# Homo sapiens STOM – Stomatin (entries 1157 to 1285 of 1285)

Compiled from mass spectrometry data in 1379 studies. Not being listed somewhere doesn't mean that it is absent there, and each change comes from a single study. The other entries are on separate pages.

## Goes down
  crenolanib plus HPI-1 combination vs DMSO control [human MOLM-14 acute myeloid leukemia cells]: 1.3x (n=3)
  100 nM crenolanib vs DMSO control [extracellular vesicles secreted by human MOLM-14 acute myeloid leukemia cells]: 1.7x (n=3)
  10 nM crenolanib plus 50 nM HPI-1 vs DMSO control [extracellular vesicles secreted by human MOLM-14 acute myeloid leukemia cells]: 1.5x (n=3)
  interleukin-4 (M2a polarisation) vs M-CSF-only control [surface proteins of human monocyte-derived macrophages differentiated in culture from CD14+ blood monocytes]: 3.5x (n=2)
  M2a (M-CSF, then IL-4 and IL-13) vs M1 (GM-CSF, then LPS and IFN-γ) [primary human monocyte-derived macrophages differentiated in vitro from blood CD14+ monocytes]: 3.6x (n=4)
  baicalein vs control, both stimulated with TGF-β1 [human MRC-5 lung fibroblast cells]: 1.7x (n=3)
  day 21 neural stem cells vs day 0 iPSCs [3D neural stem cell spheroids derived from human SBAD2 iPSCs by neural induction vs human SBAD2 induced pluripotent stem cells]: quantified only in hiPSC D0 (n=5)
  PAR2 agonist AC 264613 (100 µM, 3 h) vs untreated [neutrophil extracellular traps released by human blood neutrophils]: 4.1x (n=3)
  PC3 prostate cancer cells vs benign RWPE-1 cells, both in MEM [human PC3 prostate cancer cells vs human RWPE-1 benign prostate epithelial cells]: 97x (n=3)
  compound T (48 h) vs DMSO [human PC3 cells]: 1.5x (n=3)
  STAU1 knockdown vs control [human RD embryonal rhabdomyosarcoma cells]: 4x (n=3)
  12 h after enzymatic dissociation vs undissociated monolayer [human induced pluripotent stem cell-derived retinal pigment epithelium monolayers]: 1.3x (n=3)
  48 h after enzymatic dissociation vs undissociated monolayer [human induced pluripotent stem cell-derived retinal pigment epithelium monolayers]: 1.7x (n=3)
  lapatinib plus human serum vs lapatinib alone [human SK-BR-3 breast cancer cells]: 1.7x (n=2)
  lesional vs normally looking skin of psoriasis patients [skin biopsies of human volunteers and psoriasis patients]: 1.5x (n=5)
  primary ciliary dyskinesia vs cystic fibrosis before therapy [sputum of adults and adolescents]: 1.6x (n=29)
  ELX/TEZ/IVA treatment vs baseline before treatment [sputum of people with cystic fibrosis]: 1.6x (n=23)
  chronic vs acute stimulation at day 8 [in vitro stimulated primary human T cells]: 2.7x (n=3)
  FGF7 for 72 h vs untreated, wild type [human T47D breast cancer cells]: 1.7x (n=3)
  2% DMSO vs N2B27 medium without DMSO [human naive pluripotent stem cells differentiated in 2D culture toward trophectoderm]: 6.8x
  DON vs untreated [human U1 promonocytic cells latently infected with HIV-1]: 1.5x (n=3)
  DON plus prostratin vs untreated [human U1 promonocytic cells latently infected with HIV-1]: 1.5x (n=3)
  temozolomide for 21 days vs untreated [human U251 glioblastoma cells under continuous temozolomide treatment]: 1.5x (n=5)
  TBXT-inhibiting DARPin D4 vs control DARPin E3_5, both with non-targeting sgRNA [human UM-Chor1 chordoma cells expressing Cas9]: 1.8x (n=3)
  TBXT-inhibiting DARPin D4 vs control DARPin E3_5, both with IGFBP3 knockout [human UM-Chor1 chordoma cells expressing Cas9]: 1.7x (n=3)
  recipients 1 year after transplantation vs donors before transplantation [urine of people in living kidney transplantation]: 1.9x (n=4)
  miR-141 overexpression vs scrambled control [human WPMY-1 prostate stromal cells]: 1.5x (n=3)

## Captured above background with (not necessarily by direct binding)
  CAR-BirA BioID vs control construct [streptavidin pull-downs from human 16HBE bronchial epithelial cells]: 12x (n=4)
  HA-SARS-CoV NSP2 pull-down vs control pull-down [anti-HA pull-downs from human A549 cells expressing HA-tagged viral proteins]: 6.9x (n=4)
  HA-SARS-CoV-2 NSP6 pull-down vs control pull-down [anti-HA pull-downs from human A549 cells expressing HA-tagged viral proteins]: 11x (n=4)
  wild-type KRAS PhastID pull-down vs no-bait control [PhastID proximity-labeling streptavidin pull-downs from human A549 cells]: quantified only in KRAS WT bait (n=3)
  KRAS G12C PhastID pull-down vs no-bait control [PhastID proximity-labeling streptavidin pull-downs from human A549 cells]: quantified only in KRAS G12C bait (n=3)
  KRAS G12D PhastID pull-down vs no-bait control [PhastID proximity-labeling streptavidin pull-downs from human A549 cells]: quantified only in KRAS G12D bait (n=3)
  KRAS G12V PhastID pull-down vs no-bait control [PhastID proximity-labeling streptavidin pull-downs from human A549 cells]: quantified only in KRAS G12V bait (n=3)
  CD9-TurboID vs cytosolic TurboID, 30 min biotin [streptavidin pull-downs of biotinylated proteins from CD9-knockout human A549 lung epithelial cells]: quantified only in CD9 uninfected 30 min (n=3)
  CD9-TurboID vs cytosolic TurboID, 60 min biotin [streptavidin pull-downs of biotinylated proteins from CD9-knockout human A549 lung epithelial cells]: quantified only in CD9 uninfected 60 min (n=3)
  CD9-TurboID vs cytosolic TurboID, 240 min biotin [streptavidin pull-downs of biotinylated proteins from CD9-knockout human A549 lung epithelial cells]: quantified only in CD9 uninfected 240 min (n=3)
  FLAG-PLIN5 pull-down vs FLAG-β-Gal pull-down [anti-FLAG pull-downs from human AC16 cardiomyocytes]: 6.2x (n=3)
  FLAG-PLIN5(Δ461-463) pull-down vs FLAG-β-Gal pull-down [anti-FLAG pull-downs from human AC16 cardiomyocytes]: 9.3x (n=3)
  extracellular vesicles vs conditioned medium [extracellular vesicles from primary human adipose-derived stem/stromal cells cultured in serum-free medium vs conditioned medium of primary human adipose-derived stem/stromal cells cultured in serum-free medium]: quantified only in ASC vesicles (n=3)
  biotin-labelled surface pull-down vs no-biotin control [surface-biotinylated proteins from immortalized human astrocyte cell line]: quantified only in Astro biotin (n=3)
  StcE E447D pull-down vs unenriched lysate [StcE E447D mucin pull-downs from human Capan-2 pancreatic cancer cell lysate vs human Capan-2 pancreatic cancer cell lysate]: 58x (n=3)
  MyrPalm-BirA* with biotin vs non-targeted BirA* [streptavidin pull-downs from human cells expressing MyrPalm-BirA* vs streptavidin pull-downs from human cells expressing BirA*]: quantified only in MyrPalm plus biotin (n=3)
  biotin vs no biotin in MyrPalm-BirA* cells [streptavidin pull-downs from sucrose-gradient fractions of human cells expressing MyrPalm-BirA*]: quantified only in MyrPalm plus biotin (n=3)
  MyrPalm-BirA* with biotin vs non-targeted BirA* [streptavidin pull-downs from sucrose-gradient fractions of human cells expressing MyrPalm-BirA* vs streptavidin pull-downs from sucrose-gradient fractions of human cells expressing BirA*]: quantified only in MyrPalm plus biotin (n=2)
  Sid bait pull-down vs resin without bait, monensin-treated cells [Sid-bait resin pull-downs from human cultured cells]: quantified only in monensin, Sid (n=3)
  extracellular vesicles vs conditioned medium [extracellular vesicles from primary human dermal fibroblasts cultured in serum-free medium vs conditioned medium of primary human dermal fibroblasts cultured in serum-free medium]: quantified only in DF vesicles (n=3)
  x-alk-TA probe with UV vs without UV [neutravidin pull-downs of clicked probe-labeled proteins from human epithelial cancer cells]: 2.6x (n=4)
  CD47 pull-down vs control vector [anti-HA pull-downs from human glioblastoma cells]: 10x (n=3)
  Kir2.1 wild-type BioID vs transmembrane control BioID [BirA*-FLAG bait BioID streptavidin pull-downs from human Flp-In T-REx 293 cells]: 4.2x (n=3)
  Kir2.1 Δ314-315 mutant BioID vs transmembrane control BioID [BirA*-FLAG bait BioID streptavidin pull-downs from human Flp-In T-REx 293 cells]: 5.8x (n=3)
  SLC12A6 pull-down vs GFP-SH control pull-down [Strep-Tactin pull-downs from human HEK293 cells with doxycycline-induced tagged protein expression]: 28x (n=2)
  SLC6A8 wild-type pull-down vs GFP alone [Strep-Tactin pull-downs from human HEK293 Jump-In cells expressing Strep-HA tagged bait]: quantified only in SLC6A8 WT (n=2)
  LYN-miniTurbo pull-down vs GFP-miniTurbo, both DMSO [streptavidin pull-downs of miniTurbo proximity labelling in human Flp-In T-REx 293 cells]: 6x (n=3)
  full-length NTR protein bait vs eDHFR control bait [Virotrap anti-FLAG pull-downs of particles from human HEK293T cells]: 2.9x (n=3)
  TMEM192-3xHA vs TMEM192-2xFLAG IP, in TECPR2 mutant cells [lysosome immunoprecipitations from human 293T cells expressing tagged TMEM192]: 16x (n=4)
  miniTurbo-CSNK1G1 (30 min biotin) vs miniTurbo-V5 alone (60 min biotin) [streptavidin pull-downs from human HEK293T cells]: quantified only in CK1γ1 bait (n=3)
  miniTurbo-CSNK1G3 (30 min biotin) vs miniTurbo-V5 alone (60 min biotin) [streptavidin pull-downs from human HEK293T cells]: quantified only in CK1γ3 bait (n=3)
  YnPal probe vs palmitic acid control [NeutrAvidin pull-downs of clicked lipid-probe-labelled proteins from human HEK293T cells]: 7.9x (n=2)
  SFB-FAM134B pull-down vs SFB-empty pull-down, both with non-targeting siRNA [pull-downs of SFB-tagged proteins from human HEK293T cells]: 21x (n=3)
  with hydroxylamine vs without hydroxylamine [acyl-biotin exchange pull-downs from human HEK293T cells]: 120x (n=2)
  alk-16 labelling vs DMSO, both hydroxylamine eluted [click chemistry streptavidin pull-downs (hydroxylamine eluted) from human HEK293T cells]: quantified only in alk-16 (n=3)
  StcE E447D pull-down vs unenriched lysate [StcE E447D mucin pull-downs from human K562 leukemia cell lysate vs human K562 leukemia cell lysate]: 16x (n=3)
  NEK5-BioID pull-down vs empty-vector BioID [streptavidin pull-downs of biotinylated proteins from human MCF-10A breast epithelial cells stably expressing BioID fusions]: quantified only in NEK5-BioID (n=3)
  GFP-TSPN6 pull-down vs GFP alone [anti-GFP pull-downs from human MCF-7 cells overexpressing GFP-tagged proteins vs anti-GFP pull-downs from human MCF-7 cells overexpressing GFP]: 5.7x (n=4)
  galectin-9 IP vs isotype IgG IP [anti-galectin-9 immunoprecipitates from human monocyte-derived dendritic cells vs anti-IgG isotype control immunoprecipitates from human monocyte-derived dendritic cells]: 50x (n=3)
  IFNAR1-TurboID vs Lyn11-GFP-TurboID, both with IFN-α2 for 20 min [streptavidin pull-downs of biotinylated proteins from human MRC-5/hTERT lung fibroblasts expressing TurboID fusions]: 2x (n=3)
  anti-USP15 IP vs IgG IP, both after mitomycin C [immunoprecipitates from human MV4-11 acute myeloid leukemia cells]: 6.5x (n=3)
  3D spheres enriched for cancer stem cells vs adherent 2D culture [primary high-grade serous ovarian cancer cells derived from patient ascites and cultured ex vivo]: 2.9x (n=10)
  miniTurbo-mCherry-p62 proximity labelling vs mCherry-p62 without miniTurbo [streptavidin pull-downs of biotinylated proteins from human RPE1 cells stably expressing mCherry-p62]: 2.3x (n=4)
  HA-FLAG-CCNF pull-down vs HA-FLAG-TBC1D7 pull-down [anti-HA pull-downs from human SH-SY5Y cells stably expressing HA-FLAG-tagged proteins]: quantified only in CCNF bait (n=3)
  StcE E447D pull-down vs unenriched lysate [StcE E447D mucin pull-downs from human SK-BR-3 breast cancer cell lysate vs human SK-BR-3 breast cancer cell lysate]: 37x (n=3)
  YFP-PML pull-down vs wild-type control pull-down, both untreated [anti-GFP nanobody pull-downs from nuclear extracts of human U2OS cells]: quantified only in YFP-PML untreated (n=4)
  YFP-PML pull-down vs wild-type control pull-down, both treated with 1 uM arsenic for 2 h [anti-GFP nanobody pull-downs from nuclear extracts of human U2OS cells]: quantified only in YFP-PML arsenic (n=4)
  endocytosed biotinylated capture vs control capture, normoxia [streptavidin pull-downs from human U87MG glioma cells]: 5.3x (n=3)
  endocytosed biotinylated capture vs control capture, hypoxia [streptavidin pull-downs from human U87MG glioma cells]: 3.1x (n=3)
  Cav-1 pull-down vs IgG isotype control pull-down [anti-Cav-1 pull-downs from human XG-21 myeloma cells vs anti-IgG isotype control pull-downs from human XG-21 myeloma cells]: 120x (n=5)

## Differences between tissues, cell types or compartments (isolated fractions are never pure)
  late vs early endosomes, infected without amphotericin B [Homo sapiens A549 cells]: 3.7x higher (n=3)
  primary adipocytes vs stromal vascular fraction [Homo sapiens]: 2.1x lower (n=7)
  immune-enriched vs tumor-enriched cellular neighborhood [archival FFPE triple-negative breast cancer tissue, laser-microdissected cellular neighborhoods]: 4.1x higher (n=4)
  CAF secretome vs colorectal cancer cell secretome [Homo sapiens culture medium]: 2x higher (n=9)
  cancer-associated fibroblasts vs cancer cell lines [Homo sapiens]: 6.1x higher (n=3)
  P1 subpopulation vs unfractionated bulk sEVs [Homo sapiens cardiac progenitor cells extracellular vesicles]: 2.8x higher (n=4)
  P3 subpopulation vs unfractionated bulk sEVs [Homo sapiens cardiac progenitor cells extracellular vesicles]: 1.9x lower (n=4)
  P1 vs P2 subpopulation [small extracellular vesicles from human cardiac progenitor cell cultures, SEC-separated]: 3.2x higher (n=4)
  P3 vs P2 subpopulation [small extracellular vesicles from human cardiac progenitor cell cultures, SEC-separated]: 1.9x lower (n=4)
  membrane/organelle fraction vs cytosol, resting cells [Homo sapiens CD4+ T cells]: 2.6x higher (n=3)
  CD8+ T cells vs B cells [Homo sapiens]: quantified only in CD8 T cells (n=4)
  artery vs adjacent parenchyma, non-demented control [Homo sapiens]: quantified only in Control artery (n=4)
  isolated cerebral vessels vs bulk cortical tissue [cortical brain tissue of healthy adult humans]: 15x higher (n=4)
  embryonic stem cells vs foreskin fibroblasts [Homo sapiens]: 5.9x lower (n=3)
  epithelium overlying fibroblastic foci vs IPF alveoli [laser-capture microdissected formalin-fixed lung tissue from humans]: 1.7x lower (n=11)
  fibroblasts vs embryonic stem cells [Homo sapiens]: 16x higher (n=3)
  fibroblastic focus vs adjacent alveoli [Homo sapiens]: 2.9x lower (n=6)
  fibroblastic foci vs IPF alveoli [laser-capture microdissected formalin-fixed lung tissue from humans]: 2.6x lower (n=12)
  fibroblasts vs iPSCs [Homo sapiens]: 6.7x higher (n=3)
  foreskin fibroblasts vs H9 embryonic stem cells [Homo sapiens]: 4.8x higher (n=3)
  foreskin fibroblasts vs HS980 embryonic stem cells [Homo sapiens]: 1.9x higher (n=3)
  nuclear vs cytoplasmic fraction, mock-infected [Homo sapiens foreskin fibroblasts]: 15x higher (n=3)
  tumor cell regions vs cancer-associated fibroblast regions [Homo sapiens]: 3.3x lower (n=3)
  plasma membrane vs crude membrane in HBMEC/ciB cells [Homo sapiens HBMEC/ciB cells]: 1.7x higher (n=3)
  plasma membrane vs crude membrane in hCMEC/D3 cells [Homo sapiens hCMEC/D3 cells]: 1.6x higher (n=3)
  HCT116 vs HCT15 cells, both with BSA vehicle [Homo sapiens]: 3.1x higher (n=6)
  microsomes vs cell lysate [human HEK293T cells expressing cleavable epitope-tagged REEP5]: 1.8x higher (n=3)
  HT-29 cells vs iPSCs [Homo sapiens]: 9.6x lower (n=3)
  Huh-7 Lunet hepatoma cells vs HEK293 cells [Homo sapiens]: quantified only in Huh-7 Lunet (n=4)
  HUVECs vs iPSCs [Homo sapiens]: 4.6x higher (n=3)
  hiPS cells vs HEK293 cells, both carrying inducible KRAB-dCas9 [Homo sapiens]: 2.2x higher (n=3)
  30,000 g pellet vs 10,000 g pellet [extracellular vesicles from conditioned medium of human Jurkat cells]: 2.4x higher (n=3)
  100,000 g pellet vs 10,000 g pellet [extracellular vesicles from conditioned medium of human Jurkat cells]: 7.6x higher (n=3)
  KURAMOCHI vs OVSAHO cells [Homo sapiens]: 3.3x higher (n=6)
  KURAMOCHI vs NIHOVCAR3 cells [Homo sapiens]: 8.6x higher (n=6)
  CD44-negative GLAST-negative oligodendrocyte-like cells vs CD44-positive GLAST-positive astrocyte-like cells [sorted cells of the IDH1-mutant astrocytoma-derived line LGG275 after growth factor withdrawal]: quantified only in astrocyte-like (n=3)
  liver sinusoidal endothelial cells vs hepatocytes [Homo sapiens]: 1.6x lower (n=3)
  MDA-MB-231 exosomes vs MCF7 exosomes [Homo sapiens extracellular vesicles]: 3.8x lower (n=4)
  RKO cells vs iPSCs [Homo sapiens]: 8x lower (n=3)
  RS4;11 B-ALL cells vs EBV B lymphoblastoid cells [Homo sapiens cell surface]: 21x lower (n=3)
  subacromial bursa vs supraspinatus tendon [Homo sapiens]: 1.7x higher (n=7)
  fibroblast-like synoviocytes vs mesenchymal stromal cells [Homo sapiens]: 3.4x higher (n=5)
  extruded nanovesicles vs whole cell lysate [Homo sapiens trophectoderm stem cells]: 2.4x higher (n=5)
  extracellular vesicles vs whole cell lysate [Homo sapiens trophectoderm stem cells]: 41x higher (n=6)
  visceral vs subcutaneous adipose tissue [Homo sapiens]: 1.6x lower (n=32)
  whole adipose tissue vs stromal vascular fraction [Homo sapiens]: 1.7x lower (n=7)

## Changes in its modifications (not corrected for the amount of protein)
  S10 phosphorylation (P27105): CRP-XL (10 µg/ml, 5 min) vs resting [washed blood platelets from healthy adult volunteers]: 1.4x higher (n=5)
  S10 phosphorylation (P27105): monkeypox virus infection (12 h) vs mock [human foreskin fibroblast HFF-1 cells]: 1.7x higher (n=5)
  S10 phosphorylation (P27105): monkeypox virus infection (24 h) vs mock [human foreskin fibroblast HFF-1 cells]: quantified only in MPXV 24 h (n=5)
  S10 phosphorylation (P27105): cardiac progenitor cell EVs (30 min) vs PBS [human HMEC-1 microvascular endothelial cells]: 1.8x higher (n=3)
  S161 phosphorylation (P27105): CRP-XL (10 µg/ml, 5 min) vs resting [washed blood platelets from healthy adult volunteers]: 1.4x lower (n=5)
  S244 phosphorylation (P27105): 10% serum (10 min) vs untreated [human ML-1 cells]: 14x lower (n=4)